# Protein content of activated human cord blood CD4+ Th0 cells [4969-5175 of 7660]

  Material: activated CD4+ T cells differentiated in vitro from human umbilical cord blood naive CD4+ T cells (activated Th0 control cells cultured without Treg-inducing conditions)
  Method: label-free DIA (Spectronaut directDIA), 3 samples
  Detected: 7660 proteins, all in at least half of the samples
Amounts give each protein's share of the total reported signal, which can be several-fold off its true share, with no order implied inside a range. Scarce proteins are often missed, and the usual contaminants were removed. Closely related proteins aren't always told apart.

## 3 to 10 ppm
  ABHD15
  ABHD5
  ACAD10
  ALAS1
  ANKHD1
  ANKRD27
  APLP2
  ARAF
  ARFGAP3
  ARFGEF1
  ARFIP2
  ARFRP1
  ARPP19
  ATF6
  ATN1
  ATP7A
  ATP9B
  ATXN7
  BASP1
  BCL7A
  BRWD1
  CA5B
  CCDC88B
  CDK17
  CDK5
  CDK7
  CEP152
  CEP44
  CHCHD10
  CHMP3
  CHPF
  CHPT1
  CHST11
  CLIP1
  CNNM4
  COPS7B
  COQ10B
  CORO2A
  COX17
  CUL5
  CYP1B1
  CYSTM1
  DAG1
  DCLRE1B
  DIPK1A
  DNAJC21
  DOCK9
  DOK1
  DR1
  EIF4ENIF1
  EPDR1
  EPN1
  EVI2A
  EXOC1
  EXOC2
  EXT2
  FAM234B
  FAM50A
  FANCL
  FMO4
  GCAT
  GDE1
  GFER
  GFI1
  GGCT
  GGCX
  GLMN
  GLRX
  GM2A
  GNA15
  GNPTG
  GPATCH8
  HAUS1
  HBB
  HIP1R
  HMGN4
  HOOK3
  HPF1
  HSP90AA4P
  HTT
  IFI44L
  IMMP1L
  ING1
  INIP
  IRF1
  KIAA0319L
  KIAA1191
  LSR
  LTN1
  LYN
  MAN1B1
  MARK3
  MBIP
  MED11
  MED8
  MEMO1
  MLLT6
  MOB1B
  MPP7
  MSH3
  MTMR14
  MYSM1
  N4BP2L1
  NCK1
  NDST2
  NDUFAF6
  NEMP2
  NME7
  NR1H2
  NR2C2AP
  NRBP1
  NRP2
  NUMB
  NUTF2
  OARD1
  OAS1
  OFD1
  OGG1
  ORMDL2
  OSBPL10
  OSBPL11
  OSGEP
  OTUD4
  P2RY8
  PALB2
  PANK4
  PAPOLA
  PDCL
  PFDN4
  PGAP2
  PGP
  PIBF1
  PIN4
  PLEKHN1
  PLEKHO1
  POC5
  PPM1A
  PPM1L
  PPP2R5E
  PPP4R3B
  PRKCD
  PRMT3
  PRPF18
  PRRC2B
  PSME3IP1
  PSTPIP1
  PTCD2
  PTPRJ
  RABL6
  RASSF2
  RBCK1
  RCSD1
  REPS1
  RNASEH2C
  RPS6KA4
  RSPRY1
  RTCA
  RTF2
  RXRB
  SAP30L
  SASH3
  SDC4
  SGSH
  SIDT2
  SLBP
  SLC25A14
  SLC25A35
  SLC25A39
  SLC29A3
  SLC35A2
  SLC35C1
  SMAD4
  SMARCAD1
  SMPD2
  SNRNP35
  SNRNP48
  SNX11
  SNX25
  TAF1C
  TAF4B
  TAOK2
  TATDN2
  THUMPD1
  TMEM168
  TMEM263
  TNFAIP8L2
  TNKS1BP1
  TP53RK
  TRAF5
  TRAPPC1
  TRBV20-1
  TRBV7-9
  TRIT1
  TTC27
  TTR
  UBE2E3
  UNC93B1
  URM1
  VPS35L
  VPS51
  WASH3P/WASH2P
  YAF2
  ZBTB17
  ZCCHC7
  ZDHHC17
  ZNF444
  ZNF646